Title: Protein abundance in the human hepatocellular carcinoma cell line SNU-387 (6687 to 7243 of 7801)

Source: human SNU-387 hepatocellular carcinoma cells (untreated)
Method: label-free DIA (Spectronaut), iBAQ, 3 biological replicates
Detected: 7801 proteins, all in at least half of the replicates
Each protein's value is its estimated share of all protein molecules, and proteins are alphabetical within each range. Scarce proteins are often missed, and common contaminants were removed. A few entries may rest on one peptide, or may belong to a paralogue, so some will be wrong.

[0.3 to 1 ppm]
Gene	Description
ABTB2	Ankyrin repeat and BTB/POZ domain-containing protein 2
ACSF3	Malonate--CoA ligase ACSF3, mitochondrial
ADAMTSL4	ADAMTS-like protein 4
ADARB1	Double-stranded RNA-specific editase 1
ADAT2	tRNA-specific adenosine deaminase 2
AGTPBP1	Cytosolic carboxypeptidase 1
AHDC1	Transcription factor Gibbin
ALAS1	5-aminolevulinate synthase, non-specific, mitochondrial
ALDH8A1	2-aminomuconic semialdehyde dehydrogenase
AMDHD1	Probable imidazolonepropionase
ANGEL2	Protein angel homolog 2
ANGPTL3	Angiopoietin-related protein 3
ANK1	Ankyrin-1
ANK2	Ankyrin-2
ANKRD50	Ankyrin repeat domain-containing protein 50
ANXA8L1	Annexin A8-like protein 1
AP1S3	AP-1 complex subunit sigma-3
APBB1	Amyloid beta precursor protein binding family B member 1
APEX2	DNA-(apurinic or apyrimidinic site) endonuclease 2
APOBEC3F	DNA dC->dU-editing enzyme APOBEC-3F
ARF1	ADP-ribosylation factor 1
ARHGAP11A	Rho GTPase-activating protein 11A
ARHGAP22	Rho GTPase-activating protein 22
ARHGAP32	Rho GTPase-activating protein 32
ARID5B	AT-rich interactive domain-containing protein 5B
ARL5B	ADP-ribosylation factor-like protein 5B
ARNT	Aryl hydrocarbon receptor nuclear translocator
ARVCF	Splicing regulator ARVCF
ASB15	Ankyrin repeat and SOCS box protein 15
ASB3	Ankyrin repeat and SOCS box protein 3
ASB9	Ankyrin repeat and SOCS box protein 9
ATP4A	Potassium-transporting ATPase alpha chain 1
ATP8B1	Phospholipid-transporting ATPase IC
ATR	Serine/threonine-protein kinase ATR
ATRIP	ATR-interacting protein
ATRN	Attractin
ATXN1L	Ataxin-1-like
BBS2	BBSome complex member BBS2
BCL2L12	Bcl-2-like protein 12
BICC1	Protein bicaudal C homolog 1
BLTP3B	Bridge-like lipid transfer protein family member 3B
BOK	Bcl-2-related ovarian killer protein
BRCA1	Breast cancer type 1 susceptibility protein
BRPF1	Peregrin
BTBD10	BTB/POZ domain-containing protein 10
C2	Complement C2
C3orf33	Protein C3orf33
CACUL1	CDK2-associated and cullin domain-containing protein 1
CAMSAP1	Calmodulin-regulated spectrin-associated protein 1
CARD10	Caspase recruitment domain-containing protein 10
CASP9	Caspase-9
CCDC102A	Coiled-coil domain-containing protein 102A
CCDC28A	Coiled-coil domain-containing protein 28A
CCDC61	Centrosomal protein CCDC61
CCDC85C	Coiled-coil domain-containing protein 85C
CCDC92	Coiled-coil domain-containing protein 92
CCNT2	Cyclin-T2
CCP110	Centriolar coiled-coil protein of 110 kDa
CD320	CD320 antigen
CDCA2	Cell division cycle-associated protein 2
CDCA7	Cell division cycle-associated protein 7
CDCA7L	Cell division cycle-associated 7-like protein
CDH1	Cadherin-1
CDH11	Cadherin-11
CDK19	Cyclin-dependent kinase 19
CENPA	Histone H3-like centromeric protein A
CENPE	Centromere-associated protein E
CENPI	Centromere protein I
CENPN	Centromere protein N
CENPO	Centromere protein O
CEP192	Centrosomal protein of 192 kDa
CFAP97	Cilia- and flagella-associated protein 97
CFB	Complement factor B
CGREF1	Cell growth regulator with EF hand domain protein 1
CHD3	Chromodomain-helicase-DNA-binding protein 3
CHD7	Chromodomain-helicase-DNA-binding protein 7
CHFR	E3 ubiquitin-protein ligase CHFR
CLASRP	CLK4-associating serine/arginine rich protein
CLCN6	H(+)/Cl(-) exchange transporter 6
CLEC11A	C-type lectin domain family 11 member A
CLK3	Dual specificity protein kinase CLK3
CLN3	Battenin
CLN6	Ceroid-lipofuscinosis neuronal protein 6
CLUAP1	Clusterin-associated protein 1
COL10A1	Collagen alpha-1(X) chain
COMP	Cartilage oligomeric matrix protein
COMTD1	Catechol O-methyltransferase domain-containing protein 1
CREB3L1	Cyclic AMP-responsive element-binding protein 3-like protein 1
CSNK1G1	Casein kinase I isoform gamma-1
CSNK1G2	Casein kinase I isoform gamma-2
CTCF	Transcriptional repressor CTCF
CYP2U1	Cytochrome P450 2U1
CYP4F11	Cytochrome P450 4F11
DAAM1	Disheveled-associated activator of morphogenesis 1
DCAF5	DDB1- and CUL4-associated factor 5
DCUN1D3	DCN1-like protein 3
DDX11L8	Putative ATP-dependent DNA helicase DDX11-like protein 8
DDX43	Probable ATP-dependent RNA helicase DDX43
DENND3	DENN domain-containing protein 3
DENND4A	C-myc promoter-binding protein
DENND5B	DENN domain-containing protein 5B
DGAT1	Diacylglycerol O-acyltransferase 1
DHRS3	Short-chain dehydrogenase/reductase 3
DHRS4L1	Putative dehydrogenase/reductase SDR family member 4-like 1
DIAPH2	Protein diaphanous homolog 2
DIS3L	DIS3-like exonuclease 1
DISP2	Protein dispatched homolog 2
DLG5	Disks large homolog 5
DMGDH	Dimethylglycine dehydrogenase, mitochondrial
DMWD	Dystrophia myotonica WD repeat-containing protein
DMXL2	DmX-like protein 2
DNAJB9	DnaJ homolog subfamily B member 9
DNAJC30	DnaJ homolog subfamily C member 30, mitochondrial
DNM3	Dynamin-3
DOCK11	Dedicator of cytokinesis protein 11
DONSON	Protein downstream neighbor of Son
DOP1B	Protein DOP1B
DPH3	Diphthamide biosynthesis protein 3
DTD2	D-aminoacyl-tRNA deacylase 2
DTWD1	tRNA-uridine aminocarboxypropyltransferase 1
DUS1L	tRNA-dihydrouridine(16/17) synthase [NAD(P)(+)]-like
DUSP11	RNA/RNP complex-1-interacting phosphatase
DYRK1A	Dual specificity tyrosine-phosphorylation-regulated kinase 1A
EDEM2	ER degradation-enhancing alpha-mannosidase-like protein 2
EEIG2	EEIG family member 2
ELK1	ETS domain-containing protein Elk-1
ELOVL1	Very long chain fatty acid elongase 1
EMILIN1	EMILIN-1
ENGASE	Cytosolic endo-beta-N-acetylglucosaminidase
ENTR1	Endosome-associated-trafficking regulator 1
EPC1	Enhancer of polycomb homolog 1
EPC2	Enhancer of polycomb homolog 2
EPG5	Ectopic P granules protein 5 homolog
EPM2A	Laforin, isoform 9
EPPK1	Epiplakin
ERN1	Serine/threonine-protein kinase/endoribonuclease IRE1
ESCO1	N-acetyltransferase ESCO1
ESCO2	N-acetyltransferase ESCO2
ESRP2	Epithelial splicing regulatory protein 2
EVI2B	Protein EVI2B
EVI5L	EVI5-like protein
FAM111A	Serine protease FAM111A
FAM117B	Protein FAM117B
FAM76A	Protein FAM76A
FAM83G	Protein FAM83G
FASTKD1	FAST kinase domain-containing protein 1, mitochondrial
FBH1	F-box DNA helicase 1
FBRS	Probable fibrosin-1
FBXO11	F-box only protein 11
FBXO42	F-box only protein 42
FBXO5	F-box only protein 5
FBXO6	F-box only protein 6
FBXW8	F-box/WD repeat-containing protein 8
FCGRT	IgG receptor FcRn large subunit p51
FHIP1B	FHF complex subunit HOOK-interacting protein 1B
FHOD3	FH1/FH2 domain-containing protein 3
FIG4	Polyphosphoinositide phosphatase
FILIP1	Filamin-A-interacting protein 1
FIRRM	FIGNL1-interacting regulator of recombination and mitosis
FKBPL	FK506-binding protein-like
FLVCR1	Choline/ethanolamine transporter FLVCR1
FMO3	Flavin-containing monooxygenase 3
FOXJ2	Forkhead box protein J2
FOXP4	Forkhead box protein P4
FOXRED2	FAD-dependent oxidoreductase domain-containing protein 2
FPR1	fMet-Leu-Phe receptor
FRAS1	Extracellular matrix organizing protein FRAS1
FRRS1	Ferric-chelate reductase 1
FRS2	Fibroblast growth factor receptor substrate 2
FUT11	GDP-fucose protein O-fucosyltransferase 4
GAB1	GRB2-associated-binding protein 1
GALC	Galactocerebrosidase
GARRE1	Granule associated Rac and RHOG effector protein 1
GBP7	Guanylate-binding protein 7
GEN1	Flap endonuclease GEN homolog 1
GIGYF1	GRB10-interacting GYF protein 1
GMEB1	Glucocorticoid modulatory element-binding protein 1
GNA14	Guanine nucleotide-binding protein subunit alpha-14
GPBP1	Vasculin
GPRIN3	G protein-regulated inducer of neurite outgrowth 3
GRAMD2B	GRAM domain-containing protein 2B
GRPEL2	GrpE protein homolog 2, mitochondrial
GTPBP8	GTP-binding protein 8
GXYLT2	Glucoside xylosyltransferase 2
GZF1	GDNF-inducible zinc finger protein 1
HACE1	E3 ubiquitin-protein ligase HACE1
HBP1	HMG box-containing protein 1
HDAC8	Histone deacetylase 8
HELZ	Probable helicase with zinc finger domain
HERC1	Probable E3 ubiquitin-protein ligase HERC1
HERC2	E3 ubiquitin-protein ligase HERC2
HGSNAT	Heparan-alpha-glucosaminide N-acetyltransferase
HIVEP3	Transcription factor HIVEP3
HOOK2	Protein Hook homolog 2
HRH1	Histamine H1 receptor
HSPA12A	Heat shock 70 kDa protein 12A
HSPG2	Basement membrane-specific heparan sulfate proteoglycan core protein
IBTK	Inhibitor of Bruton tyrosine kinase
ICA1	Islet cell autoantigen 1
ICOSLG	ICOS ligand
IFRD2	Interferon-related developmental regulator 2
IFT122	Intraflagellar transport protein 122 homolog
IFT140	Intraflagellar transport protein 140 homolog
IFT172	Intraflagellar transport protein 172 homolog
IFT20	Intraflagellar transport protein 20 homolog
IFT46	Intraflagellar transport protein 46 homolog
IGSF8	Immunoglobulin superfamily member 8
IL13RA1	Interleukin-13 receptor subunit alpha-1
IL17RA	Interleukin-17 receptor A
ING1	Inhibitor of growth protein 1
INPP5A	Inositol polyphosphate-5-phosphatase A
INPP5D	Phosphatidylinositol 3,4,5-trisphosphate 5-phosphatase 1
ISG20	Interferon-stimulated gene 20 kDa protein
ITPKA	Inositol-trisphosphate 3-kinase A
ITPKC	Inositol-trisphosphate 3-kinase C
JADE1	Protein Jade-1
JADE2	E3 ubiquitin-protein ligase Jade-2
KANSL1	KAT8 regulatory NSL complex subunit 1
KCTD18	BTB/POZ domain-containing protein KCTD18
KDM2B	Lysine-specific demethylase 2B
KDM4A	Lysine-specific demethylase 4A
KDM4B	Lysine-specific demethylase 4B
KIDINS220	Kinase D-interacting substrate of 220 kDa
KIF20B	Kinesin-like protein KIF20B
KIF27	Kinesin-like protein KIF27
KIF7	Kinesin-like protein KIF7
KLHDC3	Kelch domain-containing protein 3
KLHDC4	Kelch domain-containing protein 4
KLHL12	Kelch-like protein 12
KLHL18	Kelch-like protein 18
KLHL21	Kelch-like protein 21
KMT5B	Histone-lysine N-methyltransferase KMT5B
L3MBTL3	Lethal(3)malignant brain tumor-like protein 3
LIMK1	LIM domain kinase 1
LIN54	Protein lin-54 homolog
LMBRD2	G-protein coupled receptor-associated protein LMBRD2
LRRC14	Leucine-rich repeat-containing protein 14
MAD2L1BP	MAD2L1-binding protein
MADD	MAP kinase-activating death domain protein
MAGED4	Melanoma-associated antigen D4
MAGI1	Membrane-associated guanylate kinase, WW and PDZ domain-containing protein 1
MAN2A2	Alpha-mannosidase 2x
MAP3K3	Mitogen-activated protein kinase kinase kinase 3
MAP3K6	Mitogen-activated protein kinase kinase kinase 6
MAP4K2	Mitogen-activated protein kinase kinase kinase kinase 2
MAPK6	Mitogen-activated protein kinase 6
MAPKAP1	Target of rapamycin complex 2 subunit MAPKAP1
MARCHF6	E3 ubiquitin-protein ligase MARCHF6
MARCHF7	E3 ubiquitin-protein ligase MARCHF7
MBD4	Methyl-CpG-binding domain protein 4
MBTPS2	Membrane-bound transcription factor site-2 protease
MCM10	Protein MCM10 homolog
MCRS1	Microspherule protein 1
MCUB	Calcium uniporter regulatory subunit MCUb, mitochondrial
MCUR1	Mitochondrial calcium uniporter regulator 1
MED26	Mediator of RNA polymerase II transcription subunit 26
MED7	Mediator of RNA polymerase II transcription subunit 7
MEF2C	Myocyte-specific enhancer factor 2C
MERTK	Tyrosine-protein kinase Mer
METTL15	12S rRNA N(4)-cytidine methyltransferase METTL15
METTL17	Ribosome assembly protein METTL17, mitochondrial
METTL6	tRNA N(3)-cytidine methyltransferase METTL6
METTL8	tRNA N(3)-cytidine methyltransferase METTL8, mitochondrial
MFSD6	Major facilitator superfamily domain-containing protein 6
MGA	MAX gene-associated protein
MID1IP1	Mid1-interacting protein 1
MINDY1	Ubiquitin carboxyl-terminal hydrolase MINDY-1
MRM2	rRNA methyltransferase 2, mitochondrial
MSL1	Male-specific lethal 1 homolog
MTFR1	Mitochondrial fission regulator 1
MTFR2	Mitochondrial fission regulator 2
MTHFR	Methylenetetrahydrofolate reductase (NADPH)
MTMR3	Phosphatidylinositol-3,5-bisphosphate 3-phosphatase MTMR3
MTNAP1	Mitochondrial nucleoid-associated protein 1
MTO1	5-taurinomethyluridine-[tRNA] synthase subunit MTO1, mitochondrial
MTUS1	Microtubule-associated tumor suppressor 1
MUC19	Mucin-19
MYO1F	Unconventional myosin-If
MYORG	Myogenesis-regulating glycosidase
NAA80	N-alpha-acetyltransferase 80
NAB1	NGFI-A-binding protein 1
NAV3	Neuron navigator 3
NBR1	Next to BRCA1 gene 1 protein
NCOA6	Nuclear receptor coactivator 6
NDFIP2	NEDD4 family-interacting protein 2
NDUFAF7	Protein arginine methyltransferase NDUFAF7, mitochondrial
NECTIN3	Nectin-3
NINJ1	Ninjurin-1
NKAPD1	Uncharacterized protein NKAPD1
NME4	Nucleoside diphosphate kinase, mitochondrial
NR2F6	Nuclear receptor subfamily 2 group F member 6
NRCAM	Neuronal cell adhesion molecule
NSMAF	Protein FAN
NSUN6	tRNA (cytosine(72)-C(5))-methyltransferase NSUN6
NSUN7	Putative methyltransferase NSUN7
NUAK1	NUAK family SNF1-like kinase 1
NUDT18	8-oxo-dGDP phosphatase NUDT18
NUS1	Dehydrodolichyl diphosphate synthase complex subunit NUS1
OBI1	ORC ubiquitin ligase 1
PABPC5	Polyadenylate-binding protein 5
PADI3	Protein-arginine deiminase type-3
PAN2	PAN2-PAN3 deadenylation complex catalytic subunit PAN2
PAPOLG	Poly(A) polymerase gamma
PATJ	InaD-like protein
PATZ1	POZ-, AT hook-, and zinc finger-containing protein 1
PCDHGC3	Protocadherin gamma-C3
PCGF5	Polycomb group RING finger protein 5
PCK1	Phosphoenolpyruvate carboxykinase, cytosolic [GTP]
PCNT	Pericentrin
PEAK1	Inactive tyrosine-protein kinase PEAK1
PEDS1	Plasmanylethanolamine desaturase 1
PEX7	Peroxisomal targeting signal 2 receptor
PHACTR2	Phosphatase and actin regulator 2
PIAS1	E3 SUMO-protein ligase PIAS1
PIAS2	E3 SUMO-protein ligase PIAS2
PIBF1	Progesterone-induced-blocking factor 1
PIEZO1	Piezo-type mechanosensitive ion channel component 1
PIK3CB	Phosphatidylinositol 4,5-bisphosphate 3-kinase catalytic subunit beta isoform
PIKFYVE	1-phosphatidylinositol 3-phosphate 5-kinase
PLA2G4A	Cytosolic phospholipase A2
PLCB1	1-phosphatidylinositol 4,5-bisphosphate phosphodiesterase beta-1
PLD2	Phospholipase D2
PLEKHG3	Pleckstrin homology domain-containing family G member 3
PLTP	Phospholipid transfer protein
PLXNA2	Plexin-A2
PLXND1	Plexin-D1
PMS2CL	Protein PMS2CL
PNPLA2	Patatin-like phospholipase domain-containing protein 2
POLR3E	DNA-directed RNA polymerase III subunit RPC5
POLR3H	DNA-directed RNA polymerase III subunit RPC8
POM121	Nuclear envelope pore membrane protein POM 121
PPCDC	Phosphopantothenoylcysteine decarboxylase
PPP1R37	Protein phosphatase 1 regulatory subunit 37
PPP1R9A	Neurabin-1
PRELID1	PRELI domain-containing protein 1, mitochondrial
PRELID3B	PRELI domain containing protein 3B
PREX1	Phosphatidylinositol 3,4,5-trisphosphate-dependent Rac exchanger 1 protein
PRKAG2	5'-AMP-activated protein kinase subunit gamma-2
PRKD3	Serine/threonine-protein kinase D3
PRMT9	Protein arginine N-methyltransferase 9
PROSER2	Proline and serine-rich protein 2
PRR12	Proline-rich protein 12
PTK2B	Protein-tyrosine kinase 2-beta
PTOV1	Prostate tumor-overexpressed gene 1 protein
PTPN3	Tyrosine-protein phosphatase non-receptor type 3
PTPRD	Receptor-type tyrosine-protein phosphatase delta
QSER1	Glutamine and serine-rich protein 1
RAD51	DNA repair protein RAD51 homolog 1
RALGAPA1	Ral GTPase-activating protein subunit alpha-1
RAPGEF1	Rap guanine nucleotide exchange factor 1
RAPGEF2	Rap guanine nucleotide exchange factor 2
RAPGEF6	Rap guanine nucleotide exchange factor 6
RBBP8	DNA endonuclease RBBP8
RBM41	RNA-binding protein 41
RCN3	Reticulocalbin-3
RFX5	DNA-binding protein RFX5
RHPN2	Rhophilin-2
RILP	Rab-interacting lysosomal protein
RIN2	Ras and Rab interactor 2
RNASE4	Ribonuclease 4
RNF115	E3 ubiquitin-protein ligase RNF115
RNF123	E3 ubiquitin-protein ligase RNF123
RNF187	E3 ubiquitin-protein ligase RNF187
RNF216	E3 ubiquitin-protein ligase RNF216
RNPC3	RNA-binding region-containing protein 3
RREB1	Ras-responsive element-binding protein 1
RRN3	RNA polymerase I-specific transcription initiation factor RRN3
RSPRY1	RING finger and SPRY domain-containing protein 1
RUFY3	Protein RUFY3
RUSC1	AP-4 complex accessory subunit RUSC1
RYR3	Ryanodine receptor 3
S100A8	Protein S100-A8
SAP30	Histone deacetylase complex subunit SAP30
SARAF	Store-operated calcium entry-associated regulatory factor
SATB2	DNA-binding protein SATB2
SCYL3	Protein-associating with the carboxyl-terminal domain of ezrin
SEMA4C	Semaphorin-4C
SERAC1	Protein SERAC1
SERPINB11	Serpin B11
SESN2	Sestrin-2
SETDB1	Histone-lysine N-methyltransferase SETDB1
SETX	Probable helicase senataxin
SGO2	Shugoshin 2
SH3PXD2B	SH3 and PX domain-containing protein 2B
SHC2	SHC-transforming protein 2
SIGIRR	Single Ig IL-1-related receptor
SIK2	Serine/threonine-protein kinase SIK2
SLC12A7	Solute carrier family 12 member 7
SLC15A4	Solute carrier family 15 member 4
SLC19A1	Reduced folate transporter
SLC20A1	Sodium-dependent phosphate transporter 1
SLC20A2	Sodium-dependent phosphate transporter 2
SLC25A16	Solute carrier family 25 member 16
SLC25A35	Solute carrier family 25 member 35
SLC35C1	GDP-fucose transporter 1
SLC35C2	Solute carrier family 35 member C2
SLC35F2	Solute carrier family 35 member F2
SLC9A1	Sodium/hydrogen exchanger 1
SMARCAD1	SWI/SNF-related matrix-associated actin-dependent regulator of chromatin subfamily A containing DEAD/H box 1
SMCR8	Guanine nucleotide exchange protein SMCR8
SMG6	Telomerase-binding protein EST1A
SMOC1	SPARC-related modular calcium-binding protein 1
SNED1	Sushi, nidogen and EGF-like domain-containing protein 1
SNX19	Sorting nexin-19
SPON1	Spondin-1
SPOP	Speckle-type POZ protein
SPRY1	Protein sprouty homolog 1
SRD5A3	Polyprenal reductase
SRF	Serum response factor
SSTR2	Somatostatin receptor type 2
SSX2IP	Afadin- and alpha-actinin-binding protein
STAP2	Signal-transducing adaptor protein 2
STARD9	StAR-related lipid transfer protein 9
STIM2	Stromal interaction molecule 2
STK11IP	Serine/threonine-protein kinase 11-interacting protein
STK32C	Serine/threonine-protein kinase 32C
STK35	Serine/threonine-protein kinase 35
STN1	CST complex subunit STN1
SULT1C2	Sulfotransferase 1C2
SUOX	Sulfite oxidase, mitochondrial
SUPT20H	Transcription factor SPT20 homolog
SUSD2	Sushi domain-containing protein 2
SYNE1	Nesprin-1
TAF2	Transcription initiation factor TFIID subunit 2
TAPT1	Transmembrane anterior posterior transformation protein 1 homolog
TAS2R1	Taste receptor type 2 member 1
TATDN3	Deoxyribonuclease TATDN3
TBC1D8	TBC1 domain family member 8
TBCK	TBC domain-containing protein kinase-like protein
TCF20	Transcription factor 20
TCF3	Transcription factor E2-alpha
TCTN3	Tectonic-3
TEFM	Transcription elongation factor, mitochondrial
TEP1	Telomerase protein component 1
TEPSIN	AP-4 complex accessory subunit Tepsin
TEX15	Testis-expressed protein 15
TFPT	TCF3 fusion partner
TGS1	Trimethylguanosine synthase
TICAM2	TIR domain-containing adapter molecule 2
TIMELESS	Protein timeless homolog
TMEM47	Transmembrane protein 47
TNFRSF11B	Tumor necrosis factor receptor superfamily member 11B
TNRC6A	Trinucleotide repeat-containing gene 6A protein
TONSL	Tonsoku-like protein
TOP1MT	DNA topoisomerase I, mitochondrial
TOPAZ1	Protein TOPAZ1
TOPORS	E3 ubiquitin-protein ligase Topors
TOR3A	Torsin-3A
TPCN2	Two pore channel protein 2
TRAF1	TNF receptor-associated factor 1
TRAPPC9	Trafficking protein particle complex subunit 9
TRDMT1	tRNA (cytosine(38)-C(5))-methyltransferase
TRIT1	tRNA dimethylallyltransferase
TRMT61B	tRNA (adenine(58)-N(1))-methyltransferase, mitochondrial
TRO	Trophinin
TRPC4AP	Short transient receptor potential channel 4-associated protein
TSC1	Hamartin
TSPYL4	Testis-specific Y-encoded-like protein 4
TTC12	Tetratricopeptide repeat protein 12
TTC14	Tetratricopeptide repeat protein 14
TTC21B	Tetratricopeptide repeat protein 21B
TUBGCP6	Gamma-tubulin complex component 6
TUT1	Speckle targeted PIP5K1A-regulated poly(A) polymerase
TUT4	Terminal uridylyltransferase 4
UBE2E2	Ubiquitin-conjugating enzyme E2 E2
UBN1	Ubinuclein-1
UGT2A2	UDP-glucuronosyltransferase 2A2
ULK1	Serine/threonine-protein kinase ULK1
USH1C	Harmonin
USP1	Ubiquitin carboxyl-terminal hydrolase 1
VCPKMT	Protein N-lysine methyltransferase METTL21D
VEZF1	Vascular endothelial zinc finger 1
VEZT	Vezatin
VPS54	Vacuolar protein sorting-associated protein 54
VPS8	Vacuolar protein sorting-associated protein 8 homolog
VWA5B2	von Willebrand factor A domain-containing protein 5B2
WDFY2	WD repeat and FYVE domain-containing protein 2
WDR7	WD repeat-containing protein 7
WDR89	WD repeat-containing protein 89
WRN	Bifunctional 3'-5' exonuclease/ATP-dependent helicase WRN
WWC2	Protein WWC2
WWC3	Protein WWC3
XAF1	XIAP-associated factor 1
XPO6	Exportin-6
YAF2	YY1-associated factor 2
ZBED1	E3 SUMO-protein ligase ZBED1
ZBTB1	Zinc finger and BTB domain-containing protein 1
ZBTB10	Zinc finger and BTB domain-containing protein 10
ZBTB33	Transcriptional regulator Kaiso
ZHX3	Zinc fingers and homeoboxes protein 3
ZMYM1	Zinc finger MYM-type protein 1
ZMYM2	Zinc finger MYM-type protein 2
ZNF217	Zinc finger protein 217
ZNF330	Zinc finger protein 330
ZNF592	Zinc finger protein 592
ZNF644	Zinc finger protein 644
ZNF787	Zinc finger protein 787
ZNF800	Zinc finger protein 800
ZNF92	Zinc finger protein 92
ZSCAN26	Zinc finger and SCAN domain-containing protein 26
ZZEF1	Zinc finger ZZ-type and EF-hand domain-containing protein 1

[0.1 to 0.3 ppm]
Symbol	Name
ALKBH8	tRNA (carboxymethyluridine(34)-5-O)-methyltransferase ALKBH8
ANKK1	Ankyrin repeat and protein kinase domain-containing protein 1
ARHGEF35	Rho guanine nucleotide exchange factor 35
ATAD2B	ATPase family AAA domain-containing protein 2B
C2CD2	C2 domain-containing protein 2
CCNL2	Cyclin-L2
CDR2L	Cerebellar degeneration-related protein 2-like
COP1	E3 ubiquitin-protein ligase COP1
CPEB4	Cytoplasmic polyadenylation element-binding protein 4
DDX11	ATP-dependent DNA helicase DDX11
DROSHA	Ribonuclease 3
DSE	Dermatan-sulfate epimerase
ELAC1	Zinc phosphodiesterase ELAC protein 1
ELK3	ETS domain-containing protein Elk-3
ERCC6	Chimeric ERCC6-PGBD3 protein
FAAP100	Fanconi anemia core complex-associated protein 100
FAM200C	Protein FAM200C
FNIP2	Folliculin-interacting protein 2
GON4L	GON-4-like protein
GPRIN1	G protein-regulated inducer of neurite outgrowth 1
H2BC12L	Histone H2B type F-S
HAL	Histidine ammonia-lyase
HEXIM2	Protein HEXIM2
HGF	Hepatocyte growth factor
HS6ST2	Heparan-sulfate 6-O-sulfotransferase 2
ID3	DNA-binding protein inhibitor ID-3
KANSL3	KAT8 regulatory NSL complex subunit 3
KDM6A	Lysine-specific demethylase 6A
KLF3	Krueppel-like factor 3
KSR1	Kinase suppressor of Ras 1
LHCGR	Lutropin-choriogonadotropic hormone receptor
LIN37	Protein lin-37 homolog
MAPK13	Mitogen-activated protein kinase 13
MCOLN1	Mucolipin-1
MTFMT	Methionyl-tRNA formyltransferase, mitochondrial
NHSL1	NHS-like protein 1
NTAQ1	Protein N-terminal glutamine amidohydrolase
PANX1	Pannexin-1
RIC1	Guanine nucleotide exchange factor subunit RIC1
RNASEH1	Ribonuclease H1
RNF141	RING finger protein 141
SIDT2	SID1 transmembrane family member 2
THEMIS2	Protein THEMIS2
TKTL2	Transketolase-like protein 2
TNFAIP3	Tumor necrosis factor alpha-induced protein 3
TNFAIP8	Tumor necrosis factor alpha-induced protein 8
TNK1	Non-receptor tyrosine-protein kinase TNK1
TRIM44	Tripartite motif-containing protein 44
TUBB8	Tubulin beta-8 chain
USP3	Ubiquitin carboxyl-terminal hydrolase 3
USP30	Ubiquitin carboxyl-terminal hydrolase 30
WEE1	Wee1-like protein kinase
ZDHHC18	Palmitoyltransferase ZDHHC18
ZKSCAN1	Zinc finger protein with KRAB and SCAN domains 1
ZNF34	Zinc finger protein 34
ZNF574	Zinc finger protein 574